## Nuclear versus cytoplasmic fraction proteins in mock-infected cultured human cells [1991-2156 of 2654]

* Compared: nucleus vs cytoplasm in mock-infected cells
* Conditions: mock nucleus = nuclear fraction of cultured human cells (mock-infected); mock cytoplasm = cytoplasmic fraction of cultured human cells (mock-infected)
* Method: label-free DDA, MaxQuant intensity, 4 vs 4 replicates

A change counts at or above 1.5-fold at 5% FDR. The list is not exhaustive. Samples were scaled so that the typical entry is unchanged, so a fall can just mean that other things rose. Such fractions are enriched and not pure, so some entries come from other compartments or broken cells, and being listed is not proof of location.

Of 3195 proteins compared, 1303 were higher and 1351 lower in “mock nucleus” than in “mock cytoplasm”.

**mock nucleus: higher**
{"symbol": "GCA", "accession": "P28676", "protein": "Grancalcin", "factor": "3.9×", "same direction in": "4/4", "q": 0.0003}
{"symbol": "ANAPC1", "accession": "Q9H1A4", "protein": "Anaphase-promoting complex subunit 1", "factor": "3.9×", "same direction in": "4/4", "q": 0.0004}
{"symbol": "KIF14", "accession": "Q15058", "protein": "Kinesin-like protein KIF14", "factor": "3.9×", "same direction in": "4/4", "q": 0.002}
{"symbol": "MRFAP1", "accession": "Q9Y605", "protein": "MORF4 family-associated protein 1", "factor": "3.9×", "same direction in": "4/4", "q": 0.0001}
{"symbol": "ANAPC10", "accession": "Q9UM13", "protein": "Anaphase-promoting complex subunit 10", "factor": "3.9×", "same direction in": "4/4", "q": 0.0006}
{"symbol": "ZNF143", "accession": "P52747", "protein": "Zinc finger protein 143", "factor": "3.9×", "same direction in": "4/4", "q": 0.006}
{"symbol": "NEDD4L/NEDD4", "accession": "Q96PU5", "protein": "E3 ubiquitin-protein ligase NEDD4-like", "factor": "3.8×", "same direction in": "4/4", "q": 0.02}
{"symbol": "COX7A2", "accession": "P14406", "protein": "Cytochrome c oxidase subunit 7A2, mitochondrial", "factor": "3.8×", "same direction in": "4/4", "q": 0.0001}
{"symbol": "ANK3", "accession": "Q12955", "protein": "Ankyrin-3", "factor": "3.8×", "same direction in": "4/4", "q": 0.04}
{"symbol": "GPKOW", "accession": "Q92917", "protein": "G-patch domain and KOW motifs-containing protein", "factor": "3.8×", "same direction in": "4/4", "q": "4e-06"}
{"symbol": "ABCD3", "accession": "P28288", "protein": "ATP-binding cassette sub-family D member 3", "factor": "3.8×", "same direction in": "4/4", "q": 0.0007}
{"symbol": "TBL2", "accession": "Q9Y4P3", "protein": "Transducin beta-like protein 2", "factor": "3.8×", "same direction in": "4/4", "q": 0.0008}
{"symbol": "DHX57", "accession": "Q6P158", "protein": "Putative ATP-dependent RNA helicase DHX57", "factor": "3.8×", "same direction in": "4/4", "q": 0.01}
{"symbol": "PARD3", "accession": "Q8TEW0", "protein": "Partitioning defective 3 homolog", "factor": "3.7×", "same direction in": "4/4", "q": "8e-05"}
{"symbol": "NMD3", "accession": "Q96D46", "protein": "60S ribosomal export protein NMD3", "factor": "3.7×", "same direction in": "4/4", "q": 0.0005}
{"symbol": "MORF4L2", "accession": "Q15014", "protein": "Mortality factor 4-like protein 2", "factor": "3.7×", "same direction in": "2/2", "q": 0.007}
{"symbol": "RPP38", "accession": "P78345", "protein": "Ribonuclease P protein subunit p38", "factor": "3.7×", "same direction in": "3/3", "q": 0.02}
{"symbol": "TRMT61A", "accession": "Q96FX7", "protein": "tRNA (adenine(58)-N(1))-methyltransferase catalytic subunit TRMT61A", "factor": "3.7×", "same direction in": "4/4", "q": 0.002}
{"symbol": "STEEP1", "accession": "Q9H5V9", "protein": "STING ER exit protein", "factor": "3.7×", "same direction in": "4/4", "q": 0.002}
{"symbol": "MCM4", "accession": "P33991", "protein": "DNA replication licensing factor MCM4", "factor": "3.6×", "same direction in": "4/4", "q": "1e-07"}
{"symbol": "HDAC2", "accession": "Q92769", "protein": "Histone deacetylase 2", "factor": "3.6×", "same direction in": "4/4", "q": "3e-07"}
{"symbol": "WRAP53", "accession": "Q9BUR4", "protein": "Telomerase Cajal body protein 1", "factor": "3.6×", "same direction in": "4/4", "q": 0.01}
{"symbol": "RPL37A", "accession": "P61513", "protein": "Large ribosomal subunit protein eL43", "factor": "3.6×", "same direction in": "4/4", "q": "6e-06"}
{"symbol": "NUP155", "accession": "O75694", "protein": "Nuclear pore complex protein Nup155", "factor": "3.6×", "same direction in": "4/4", "q": "1e-05"}
{"symbol": "MCM7", "accession": "P33993", "protein": "DNA replication licensing factor MCM7", "factor": "3.6×", "same direction in": "4/4", "q": "6e-06"}
{"symbol": "PDS5A", "accession": "Q29RF7", "protein": "Sister chromatid cohesion protein PDS5 homolog A", "factor": "3.6×", "same direction in": "4/4", "q": "2e-06"}
{"symbol": "MKRN2", "accession": "Q9H000", "protein": "E3 ubiquitin-protein ligase makorin-2", "factor": "3.6×", "same direction in": "4/4", "q": 0.01}
{"symbol": "CAMK2D", "accession": "Q13557", "protein": "Calcium/calmodulin-dependent protein kinase type II subunit delta", "factor": "3.6×", "same direction in": "4/4", "q": "4e-05"}
{"symbol": "PRKDC", "accession": "P78527", "protein": "DNA-dependent protein kinase catalytic subunit", "factor": "3.6×", "same direction in": "4/4", "q": "8e-06"}
{"symbol": "CSNK2A2", "accession": "P19784", "protein": "Casein kinase II subunit alpha'", "factor": "3.6×", "same direction in": "4/4", "q": "6e-06"}
{"symbol": "RFC5", "accession": "P40937", "protein": "Replication factor C subunit 5", "factor": "3.6×", "same direction in": "4/4", "q": "3e-05"}
{"symbol": "SEC61G", "accession": "P60059", "protein": "Protein transport protein Sec61 subunit gamma", "factor": "3.6×", "same direction in": "4/4", "q": 0.005}
{"symbol": "CUL4A", "accession": "Q13619", "protein": "Cullin-4A", "factor": "3.5×", "same direction in": "4/4", "q": 0.0002}
{"symbol": "TOMM40", "accession": "O96008", "protein": "Mitochondrial import receptor subunit TOM40 homolog", "factor": "3.5×", "same direction in": "4/4", "q": 0.0002}
{"symbol": "KPNA2", "accession": "P52292", "protein": "Importin subunit alpha-1", "factor": "3.5×", "same direction in": "4/4", "q": "1e-05"}
{"symbol": "TMEM14C", "accession": "Q9P0S9", "protein": "Transmembrane protein 14C", "factor": "3.5×", "same direction in": "4/4", "q": 0.006}
{"symbol": "QKI", "accession": "Q96PU8", "protein": "KH domain-containing RNA-binding protein QKI", "factor": "3.4×", "same direction in": "4/4", "q": 0.002}
{"symbol": "CAPRIN1", "accession": "Q14444", "protein": "Caprin-1", "factor": "3.4×", "same direction in": "4/4", "q": "2e-06"}
{"symbol": "RPL30", "accession": "P62888", "protein": "Large ribosomal subunit protein eL30", "factor": "3.4×", "same direction in": "4/4", "q": "1e-06"}
{"symbol": "TERF2IP", "accession": "Q9NYB0", "protein": "Telomeric repeat-binding factor 2-interacting protein 1", "factor": "3.4×", "same direction in": "4/4", "q": "4e-05"}
{"symbol": "DAXX", "accession": "Q9UER7", "protein": "Death domain-associated protein 6", "factor": "3.4×", "same direction in": "3/3", "q": 0.03}
{"symbol": "ZC3HC1", "accession": "Q86WB0", "protein": "Zinc finger C3HC-type protein 1", "factor": "3.4×", "same direction in": "4/4", "q": 0.0001}
{"symbol": "MICU2", "accession": "Q8IYU8", "protein": "Calcium uptake protein 2, mitochondrial", "factor": "3.4×", "same direction in": "4/4", "q": 0.01}
{"symbol": "RPLP0/RPLP0P6", "accession": "P05388", "protein": "Large ribosomal subunit protein uL10", "factor": "3.3×", "same direction in": "4/4", "q": "6e-06"}
{"symbol": "MSI1", "accession": "O43347", "protein": "RNA-binding protein Musashi homolog 1", "factor": "3.3×", "same direction in": "4/4", "q": 0.0003}
{"symbol": "PDIA5", "accession": "Q14554", "protein": "Protein disulfide-isomerase A5", "factor": "3.3×", "same direction in": "4/4", "q": 0.0009}
{"symbol": "ACADVL", "accession": "P49748", "protein": "Very long-chain specific acyl-CoA dehydrogenase, mitochondrial", "factor": "3.3×", "same direction in": "4/4", "q": 0.02}
{"symbol": "DHX36", "accession": "Q9H2U1", "protein": "ATP-dependent DNA/RNA helicase DHX36", "factor": "3.3×", "same direction in": "4/4", "q": "3e-05"}
{"symbol": "NLE1", "accession": "Q9NVX2", "protein": "Notchless protein homolog 1", "factor": "3.3×", "same direction in": "4/4", "q": "3e-06"}
{"symbol": "DST", "accession": "Q03001", "protein": "Dystonin", "factor": "3.3×", "same direction in": "4/4", "q": 0.0002}
{"symbol": "ORC4", "accession": "O43929", "protein": "Origin recognition complex subunit 4", "factor": "3.3×", "same direction in": "4/4", "q": 0.001}
{"symbol": "FAM98A", "accession": "Q8NCA5", "protein": "Protein FAM98A", "factor": "3.3×", "same direction in": "4/4", "q": "3e-06"}
{"symbol": "CDK9", "accession": "P50750", "protein": "Cyclin-dependent kinase 9", "factor": "3.3×", "same direction in": "4/4", "q": 0.02}
{"symbol": "ZNF24", "accession": "P17028", "protein": "Zinc finger protein 24", "factor": "3.3×", "same direction in": "4/4", "q": 0.03}
{"symbol": "BUB3", "accession": "O43684", "protein": "Mitotic checkpoint protein BUB3", "factor": "3.3×", "same direction in": "4/4", "q": "2e-06"}
{"symbol": "MCM6", "accession": "Q14566", "protein": "DNA replication licensing factor MCM6", "factor": "3.3×", "same direction in": "4/4", "q": "5e-07"}
{"symbol": "POLE3", "accession": "Q9NRF9", "protein": "DNA polymerase epsilon subunit 3", "factor": "3.2×", "same direction in": "4/4", "q": 0.0003}
{"symbol": "STAU2", "accession": "Q9NUL3", "protein": "Double-stranded RNA-binding protein Staufen homolog 2", "factor": "3.2×", "same direction in": "4/4", "q": 0.0004}
{"symbol": "PNO1", "accession": "Q9NRX1", "protein": "RNA-binding protein PNO1", "factor": "3.2×", "same direction in": "4/4", "q": 0.0002}
{"symbol": "RPL23A", "accession": "P62750", "protein": "Large ribosomal subunit protein uL23", "factor": "3.2×", "same direction in": "4/4", "q": "4e-07"}
{"symbol": "RBBP4", "accession": "Q09028", "protein": "Histone-binding protein RBBP4", "factor": "3.2×", "same direction in": "4/4", "q": "9e-08"}
{"symbol": "HDGFL2", "accession": "Q7Z4V5", "protein": "Hepatoma-derived growth factor-related protein 2", "factor": "3.2×", "same direction in": "4/4", "q": 0.0001}
{"symbol": "KPNA3", "accession": "O00505", "protein": "Importin subunit alpha-4", "factor": "3.2×", "same direction in": "4/4", "q": 0.0001}
{"symbol": "LUC7L", "accession": "Q9NQ29", "protein": "Putative RNA-binding protein Luc7-like 1", "factor": "3.2×", "same direction in": "4/4", "q": "3e-05"}
{"symbol": "RPS25", "accession": "P62851", "protein": "Small ribosomal subunit protein eS25", "factor": "3.2×", "same direction in": "4/4", "q": "5e-06"}
{"symbol": "GATAD2B", "accession": "Q8WXI9", "protein": "Transcriptional repressor p66-beta", "factor": "3.2×", "same direction in": "4/4", "q": "7e-05"}
{"symbol": "ENY2", "accession": "Q9NPA8", "protein": "Transcription and mRNA export factor ENY2", "factor": "3.2×", "same direction in": "4/4", "q": 0.0004}
{"symbol": "PNISR", "accession": "Q8TF01", "protein": "Arginine/serine-rich protein PNISR", "factor": "3.2×", "same direction in": "4/4", "q": 0.002}
{"symbol": "DDX46", "accession": "Q7L014", "protein": "Probable ATP-dependent RNA helicase DDX46", "factor": "3.2×", "same direction in": "4/4", "q": "8e-07"}
{"symbol": "MTCH1", "accession": "Q9NZJ7", "protein": "Mitochondrial carrier homolog 1", "factor": "3.2×", "same direction in": "4/4", "q": 0.01}
{"symbol": "RPL23", "accession": "P62829", "protein": "Large ribosomal subunit protein uL14", "factor": "3.2×", "same direction in": "4/4", "q": "3e-07"}
{"symbol": "DAD1", "accession": "P61803", "protein": "Dolichyl-diphosphooligosaccharide--protein glycosyltransferase subunit DAD1", "factor": "3.2×", "same direction in": "4/4", "q": 0.005}
{"symbol": "LAMTOR1", "accession": "Q6IAA8", "protein": "Ragulator complex protein LAMTOR1", "factor": "3.2×", "same direction in": "4/4", "q": "9e-05"}
{"symbol": "EPB41", "accession": "P11171", "protein": "Protein 4.1", "factor": "3.1×", "same direction in": "4/4", "q": 0.007}
{"symbol": "EIF2S2", "accession": "P20042", "protein": "Eukaryotic translation initiation factor 2 subunit 2", "factor": "3.1×", "same direction in": "4/4", "q": "2e-05"}
{"symbol": "NDUFA9", "accession": "Q16795", "protein": "NADH dehydrogenase [ubiquinone] 1 alpha subcomplex subunit 9, mitochondrial", "factor": "3.1×", "same direction in": "4/4", "q": 0.0002}
{"symbol": "CKAP4", "accession": "Q07065", "protein": "Cytoskeleton-associated protein 4", "factor": "3.1×", "same direction in": "4/4", "q": "4e-06"}
{"symbol": "ATAD1", "accession": "Q8NBU5", "protein": "Outer mitochondrial transmembrane helix translocase", "factor": "3.1×", "same direction in": "4/4", "q": 0.0003}
{"symbol": "RPLP2", "accession": "P05387", "protein": "Large ribosomal subunit protein P2", "factor": "3.1×", "same direction in": "4/4", "q": "8e-07"}
{"symbol": "SHOC2", "accession": "Q9UQ13", "protein": "Leucine-rich repeat protein SHOC-2", "factor": "3.1×", "same direction in": "4/4", "q": 0.002}
{"symbol": "SSRP1", "accession": "Q08945", "protein": "FACT complex subunit SSRP1", "factor": "3.1×", "same direction in": "4/4", "q": "5e-07"}
{"symbol": "HCFC1", "accession": "P51610", "protein": "Host cell factor 1", "factor": "3.1×", "same direction in": "4/4", "q": "5e-06"}
{"symbol": "MNAT1", "accession": "P51948", "protein": "CDK-activating kinase assembly factor MAT1", "factor": "3.1×", "same direction in": "4/4", "q": 0.001}

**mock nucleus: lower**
{"symbol": "DNAJB1", "protein id": "P25685", "protein": "DnaJ homolog subfamily B member 1", "factor": "3.5×", "same direction in": "4/4", "q": 0.0001}
{"symbol": "CISD2", "protein id": "Q8N5K1", "protein": "CDGSH iron-sulfur domain-containing protein 2", "factor": "3.5×", "same direction in": "4/4", "q": 0.02}
{"symbol": "MTHFD2", "protein id": "P13995", "protein": "Bifunctional methylenetetrahydrofolate dehydrogenase/cyclohydrolase, mitochondrial", "factor": "3.4×", "same direction in": "2/2", "q": 0.01}
{"symbol": "EML4", "protein id": "Q9HC35", "protein": "Echinoderm microtubule-associated protein-like 4", "factor": "3.4×", "same direction in": "3/3", "q": 0.002}
{"symbol": "DNAJC19", "protein id": "Q96DA6", "protein": "Mitochondrial import inner membrane translocase subunit TIM14", "factor": "3.4×", "same direction in": "2/2", "q": 0.002}
{"symbol": "M6PR", "protein id": "P20645", "protein": "Cation-dependent mannose-6-phosphate receptor", "factor": "3.4×", "same direction in": "3/3", "q": 0.01}
{"symbol": "EIF4E2", "protein id": "O60573", "protein": "Eukaryotic translation initiation factor 4E type 2", "factor": "3.4×", "same direction in": "4/4", "q": 0.0005}
{"symbol": "SET", "protein id": "Q01105", "protein": "Protein SET", "factor": "3.4×", "same direction in": "4/4", "q": "4e-07"}
{"symbol": "ATP5F1EP2/ATP5F1E", "protein id": "Q5VTU8", "protein": "ATP synthase subunit epsilon-like protein, mitochondrial", "factor": "3.4×", "same direction in": "3/3", "q": 0.0006}
{"symbol": "SNX27", "protein id": "Q96L92", "protein": "Sorting nexin-27", "factor": "3.4×", "same direction in": "3/3", "q": 0.001}
{"symbol": "CALD1", "protein id": "Q05682", "protein": "Caldesmon", "factor": "3.4×", "same direction in": "4/4", "q": "8e-05"}
{"symbol": "YARS2", "protein id": "Q9Y2Z4", "protein": "Tyrosine--tRNA ligase, mitochondrial", "factor": "3.4×", "same direction in": "4/4", "q": 0.0006}
{"symbol": "HMGB3", "protein id": "O15347", "protein": "High mobility group protein B3", "factor": "3.4×", "same direction in": "4/4", "q": 0.0005}
{"symbol": "WASF2", "protein id": "Q9Y6W5", "protein": "Actin-binding protein WASF2", "factor": "3.4×", "same direction in": "2/2", "q": 0.006}
{"symbol": "MRPS15", "protein id": "P82914", "protein": "Small ribosomal subunit protein uS15m", "factor": "3.4×", "same direction in": "4/4", "q": 0.002}
{"symbol": "SLC12A2", "protein id": "P55011", "protein": "Solute carrier family 12 member 2", "factor": "3.3×", "same direction in": "4/4", "q": 0.0002}
{"symbol": "DCUN1D5", "protein id": "Q9BTE7", "protein": "DCN1-like protein 5", "factor": "3.3×", "same direction in": "4/4", "q": 0.0003}
{"symbol": "XRCC4", "protein id": "Q13426", "protein": "DNA repair protein XRCC4", "factor": "3.3×", "same direction in": "4/4", "q": 0.01}
{"symbol": "MRPL23", "protein id": "Q16540", "protein": "Large ribosomal subunit protein uL23m", "factor": "3.3×", "same direction in": "2/2", "q": 0.004}
{"symbol": "ATP5F1D", "protein id": "P30049", "protein": "ATP synthase F(1) complex subunit delta, mitochondrial", "factor": "3.3×", "same direction in": "3/3", "q": 0.0004}
{"symbol": "VPS4B", "protein id": "O75351", "protein": "Vacuolar protein sorting-associated protein 4B", "factor": "3.3×", "same direction in": "4/4", "q": 0.0002}
{"symbol": "UNC45A", "protein id": "Q9H3U1", "protein": "Protein unc-45 homolog A", "factor": "3.3×", "same direction in": "4/4", "q": 0.0004}
{"symbol": "TRIM25", "protein id": "Q14258", "protein": "E3 ubiquitin/ISG15 ligase TRIM25", "factor": "3.3×", "same direction in": "4/4", "q": 0.0001}
{"symbol": "NCAPD2", "protein id": "Q15021", "protein": "Condensin complex subunit 1", "factor": "3.3×", "same direction in": "4/4", "q": "2e-05"}
{"symbol": "HAUS5", "protein id": "O94927", "protein": "HAUS augmin-like complex subunit 5", "factor": "3.3×", "same direction in": "3/3", "q": 0.005}
{"symbol": "UBR7", "protein id": "Q8N806", "protein": "Putative E3 ubiquitin-protein ligase UBR7", "factor": "3.3×", "same direction in": "3/3", "q": 0.009}
{"symbol": "UBXN7", "protein id": "O94888", "protein": "UBX domain-containing protein 7", "factor": "3.3×", "same direction in": "4/4", "q": 0.005}
{"symbol": "EEF2", "protein id": "P13639", "protein": "Elongation factor 2", "factor": "3.3×", "same direction in": "4/4", "q": "4e-07"}
{"symbol": "ME1", "protein id": "P48163", "protein": "NADP-dependent malic enzyme", "factor": "3.3×", "same direction in": "3/3", "q": 0.005}
{"symbol": "NOB1", "protein id": "Q9ULX3", "protein": "RNA-binding protein NOB1", "factor": "3.3×", "same direction in": "4/4", "q": 0.009}
{"symbol": "B2M", "protein id": "P61769", "protein": "Beta-2-microglobulin", "factor": "3.2×", "same direction in": "3/3", "q": 0.001}
{"symbol": "RAB1B/RAB1C", "protein id": "Q9H0U4", "protein": "Ras-related protein Rab-1B", "factor": "3.2×", "same direction in": "4/4", "q": "1e-06"}
{"symbol": "ARF5", "protein id": "P84085", "protein": "ADP-ribosylation factor 5", "factor": "3.2×", "same direction in": "4/4", "q": 0.002}
{"symbol": "PAIP1", "protein id": "Q9H074", "protein": "Polyadenylate-binding protein-interacting protein 1", "factor": "3.2×", "same direction in": "4/4", "q": 0.003}
{"symbol": "CHMP4B", "protein id": "Q9H444", "protein": "Charged multivesicular body protein 4b", "factor": "3.2×", "same direction in": "4/4", "q": "3e-05"}
{"symbol": "AP1G1", "protein id": "O43747", "protein": "AP-1 complex subunit gamma-1", "factor": "3.2×", "same direction in": "4/4", "q": 0.004}
{"symbol": "ECHS1", "protein id": "P30084", "protein": "Enoyl-CoA hydratase, mitochondrial", "factor": "3.2×", "same direction in": "4/4", "q": 0.003}
{"symbol": "NAA50", "protein id": "Q9GZZ1", "protein": "N-alpha-acetyltransferase 50", "factor": "3.2×", "same direction in": "4/4", "q": "5e-05"}
{"symbol": "AAR2", "protein id": "Q9Y312", "protein": "Protein AAR2 homolog", "factor": "3.2×", "same direction in": "4/4", "q": 0.0004}
{"symbol": "AUP1", "protein id": "Q9Y679", "protein": "Lipid droplet-regulating VLDL assembly factor AUP1", "factor": "3.2×", "same direction in": "2/2", "q": 0.009}
{"symbol": "PPP2R1B", "protein id": "P30154", "protein": "Serine/threonine-protein phosphatase 2A 65 kDa regulatory subunit A beta isoform", "factor": "3.2×", "same direction in": "4/4", "q": 0.03}
{"symbol": "PMPCB", "protein id": "O75439", "protein": "Mitochondrial-processing peptidase subunit beta", "factor": "3.2×", "same direction in": "4/4", "q": "2e-05"}
{"symbol": "SAMD4B", "protein id": "Q5PRF9", "protein": "Protein Smaug homolog 2", "factor": "3.2×", "same direction in": "4/4", "q": 0.04}
{"symbol": "ERP29", "protein id": "P30040", "protein": "Endoplasmic reticulum resident protein 29", "factor": "3.2×", "same direction in": "4/4", "q": "6e-05"}
{"symbol": "OCRL", "protein id": "Q01968", "protein": "Inositol polyphosphate 5-phosphatase OCRL", "factor": "3.2×", "same direction in": "3/3", "q": 0.003}
{"symbol": "SDF2L1", "protein id": "Q9HCN8", "protein": "Stromal cell-derived factor 2-like protein 1", "factor": "3.2×", "same direction in": "2/2", "q": 0.004}
{"symbol": "MSH2", "protein id": "P43246", "protein": "DNA mismatch repair protein Msh2", "factor": "3.2×", "same direction in": "4/4", "q": "2e-05"}
{"symbol": "EBP", "protein id": "Q15125", "protein": "3-beta-hydroxysteroid-Delta(8),Delta(7)-isomerase", "factor": "3.2×", "same direction in": "4/4", "q": 0.0002}
{"symbol": "IPO9", "protein id": "Q96P70", "protein": "Importin-9", "factor": "3.2×", "same direction in": "4/4", "q": 0.0005}
{"symbol": "GMPS", "protein id": "P49915", "protein": "GMP synthase [glutamine-hydrolyzing]", "factor": "3.2×", "same direction in": "4/4", "q": "4e-05"}
{"symbol": "IPO7", "protein id": "O95373", "protein": "Importin-7", "factor": "3.1×", "same direction in": "4/4", "q": 0.0002}
{"symbol": "VCL", "protein id": "P18206", "protein": "Vinculin", "factor": "3.1×", "same direction in": "4/4", "q": 0.003}
{"symbol": "TOMM70", "protein id": "O94826", "protein": "Mitochondrial import receptor subunit TOM70", "factor": "3.1×", "same direction in": "4/4", "q": "4e-05"}
{"symbol": "BAIAP2L1", "protein id": "Q9UHR4", "protein": "BAR/IMD domain-containing adapter protein 2-like 1", "factor": "3.1×", "same direction in": "2/2", "q": 0.01}
{"symbol": "DNAJB11", "protein id": "Q9UBS4", "protein": "DnaJ homolog subfamily B member 11", "factor": "3.1×", "same direction in": "4/4", "q": 0.0003}
{"symbol": "HSPA9", "protein id": "P38646", "protein": "Stress-70 protein, mitochondrial", "factor": "3.1×", "same direction in": "4/4", "q": "2e-06"}
{"symbol": "GIT1", "protein id": "Q9Y2X7", "protein": "ARF GTPase-activating protein GIT1", "factor": "3.1×", "same direction in": "3/3", "q": 0.02}
{"symbol": "CDV3", "protein id": "Q9UKY7", "protein": "Protein CDV3 homolog", "factor": "3.1×", "same direction in": "4/4", "q": "5e-06"}
{"symbol": "IFT27", "protein id": "Q9BW83", "protein": "Intraflagellar transport protein 27 homolog", "factor": "3.1×", "same direction in": "3/3", "q": 0.002}
{"symbol": "GINS2", "protein id": "Q9Y248", "protein": "DNA replication complex GINS protein PSF2", "factor": "3.1×", "same direction in": "4/4", "q": 0.009}
{"symbol": "CBFB", "protein id": "Q13951", "protein": "Core-binding factor subunit beta", "factor": "3.1×", "same direction in": "4/4", "q": 0.0005}
{"symbol": "TMED9", "protein id": "Q9BVK6", "protein": "Transmembrane emp24 domain-containing protein 9", "factor": "3.1×", "same direction in": "4/4", "q": "3e-05"}
{"symbol": "KLC1", "protein id": "Q07866", "protein": "Kinesin light chain 1", "factor": "3.1×", "same direction in": "4/4", "q": "8e-05"}
{"symbol": "POLR3C", "protein id": "Q9BUI4", "protein": "DNA-directed RNA polymerase III subunit RPC3", "factor": "3.1×", "same direction in": "4/4", "q": 0.003}
{"symbol": "PEG10", "protein id": "Q86TG7", "protein": "Retrotransposon-derived protein PEG10", "factor": "3.1×", "same direction in": "4/4", "q": "5e-05"}
{"symbol": "CNP", "protein id": "P09543", "protein": "2',3'-cyclic-nucleotide 3'-phosphodiesterase", "factor": "3.1×", "same direction in": "4/4", "q": 0.001}
{"symbol": "SCD", "protein id": "O00767", "protein": "Stearoyl-CoA desaturase", "factor": "3.1×", "same direction in": "3/3", "q": 0.005}
{"symbol": "MRPL38", "protein id": "Q96DV4", "protein": "Large ribosomal subunit protein mL38", "factor": "3.1×", "same direction in": "4/4", "q": 0.01}
{"symbol": "XPOT", "protein id": "O43592", "protein": "Exportin-T", "factor": "3.1×", "same direction in": "4/4", "q": 0.008}
{"symbol": "GINS3", "protein id": "Q9BRX5", "protein": "DNA replication complex GINS protein PSF3", "factor": "3.1×", "same direction in": "2/2", "q": 0.02}
{"symbol": "EIF2B2", "protein id": "P49770", "protein": "Translation initiation factor eIF2B subunit beta", "factor": "3.1×", "same direction in": "4/4", "q": 0.0007}
{"symbol": "KGD4", "protein id": "P82909", "protein": "Alpha-ketoglutarate dehydrogenase component 4", "factor": "3×", "same direction in": "4/4", "q": 0.001}
{"symbol": "PRKAB1", "protein id": "Q9Y478", "protein": "5'-AMP-activated protein kinase subunit beta-1", "factor": "3×", "same direction in": "3/3", "q": 0.02}
{"symbol": "MARCKS", "protein id": "P29966", "protein": "Myristoylated alanine-rich C-kinase substrate", "factor": "3×", "same direction in": "4/4", "q": "6e-06"}
{"symbol": "ATPAF1", "protein id": "Q5TC12", "protein": "ATP synthase mitochondrial F1 complex assembly factor 1", "factor": "3×", "same direction in": "4/4", "q": 0.03}
{"symbol": "CAD", "protein id": "P27708", "protein": "Multifunctional protein CAD", "factor": "3×", "same direction in": "4/4", "q": 0.002}
{"symbol": "CD47", "protein id": "Q08722", "protein": "Leukocyte surface antigen CD47", "factor": "3×", "same direction in": "2/2", "q": 0.02}
{"symbol": "NAA15", "protein id": "Q9BXJ9", "protein": "N-alpha-acetyltransferase 15, NatA auxiliary subunit", "factor": "3×", "same direction in": "4/4", "q": "3e-05"}
{"symbol": "CCT6A", "protein id": "P40227", "protein": "T-complex protein 1 subunit zeta", "factor": "3×", "same direction in": "4/4", "q": "8e-06"}
{"symbol": "TNIK", "protein id": "Q9UKE5", "protein": "TRAF2 and NCK-interacting protein kinase", "factor": "3×", "same direction in": "4/4", "q": 0.01}
{"symbol": "APP", "protein id": "P05067", "protein": "Amyloid-beta precursor protein", "factor": "2.9×", "same direction in": "2/2", "q": 0.02}
{"symbol": "SEC11A", "protein id": "P67812", "protein": "Signal peptidase complex catalytic subunit SEC11A", "factor": "2.9×", "same direction in": "4/4", "q": 0.005}
{"symbol": "PPP2R5D", "protein id": "Q14738", "protein": "Serine/threonine-protein phosphatase 2A 56 kDa regulatory subunit delta isoform", "factor": "2.9×", "same direction in": "4/4", "q": "5e-05"}